EGM_03637 (Leukotriene A(4) hydrolase) in Macaca fascicularis

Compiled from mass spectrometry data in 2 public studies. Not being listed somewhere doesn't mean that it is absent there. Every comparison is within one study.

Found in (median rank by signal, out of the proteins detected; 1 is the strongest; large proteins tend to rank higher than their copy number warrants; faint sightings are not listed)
* spinal cord	no. 550 of 5200 (1 study)
* cerebral cortex	no. 920 of 5300 (1 study)
* liver	no. 940 of 4300 (1 study)